OPT1 (Oligopeptide transporter 1), Saccharomyces cerevisiae

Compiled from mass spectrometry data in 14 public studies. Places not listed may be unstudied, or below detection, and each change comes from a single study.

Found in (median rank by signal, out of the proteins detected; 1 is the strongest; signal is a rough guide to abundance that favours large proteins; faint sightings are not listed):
• cultured cells | no. 2200 of 4200 (9 studies, middle half 2100 to 2700)

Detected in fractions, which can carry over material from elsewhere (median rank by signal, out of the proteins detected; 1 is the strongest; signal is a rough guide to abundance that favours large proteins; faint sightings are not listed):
• cultured cells, ER membranes, Rtn1 immunoisolation | no. 540 of 2300 (1 study)
• cultured cells, ER membranes, Elo3 immunoisolation | no. 520 of 2100 (1 study)
• cultured cells, insoluble fraction | no. 830 of 3300 (1 study)

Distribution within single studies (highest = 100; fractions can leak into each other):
• fractions of cultured cells: ER membranes, Rtn1 immunoisolation 100, carbonate-washed membranes 75, crude membranes 35, whole 16
• fractions of cultured cells: 12,000 g pellet 100, 6,000 g pellet 89, 3,000 g pellet 56, 24,000 g pellet 55, down to 1,000 g pellet 44

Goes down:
• Saccharomyces cerevisiae cells | 42 °C for 60 min vs 25 °C, wild type | quantified only in WT pellet 25C (n=3)
• Saccharomyces cerevisiae cells | 42 °C for 60 min vs 25 °C, Hsf1-depleted Msn2/4-deleted cells | 2.9× (n=3)
• Saccharomyces cerevisiae cells | 37 °C for 60 min vs 25 °C, Hsf1-depleted Msn2/4-deleted cells | 3× (n=3)
• Saccharomyces cerevisiae BY4741 cells | 2 h glycerol at 37°C vs glucose, wild type | quantified only in WT glucose (n=4)

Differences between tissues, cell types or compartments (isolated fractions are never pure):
• Saccharomyces cerevisiae cells expressing Elo3 bait grown in SCD complete medium | Elo3-isolated ER membranes vs whole cell lysate | 10× higher (n=3)
• Saccharomyces cerevisiae cells expressing Rtn1 bait grown in SCD complete medium | Rtn1-isolated ER membranes vs whole cell lysate | 10× higher (n=3)

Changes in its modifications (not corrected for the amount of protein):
• S16 phosphorylation (P40897): Saccharomyces cerevisiae cells grown in synthetic dextrose complete medium | rapamycin for 1 h vs untreated, in npr1 deletion cells | 4× higher (n=3)
• T48 phosphorylation (P40897): Saccharomyces cerevisiae BY4741 cells | starvation vs exponential growth | 17× lower (n=2)
• T50 phosphorylation (P40897): Saccharomyces cerevisiae BY4741 cells | starvation vs exponential growth | 24× lower (n=2)
• T51 phosphorylation (P40897): Saccharomyces cerevisiae cells grown in synthetic dextrose complete medium | rapamycin for 1 h vs untreated, in npr1 deletion cells | 1.6× higher (n=3)
• T51 phosphorylation (P40897): Saccharomyces cerevisiae BY4741 cells | starvation vs exponential growth | 15× lower (n=2)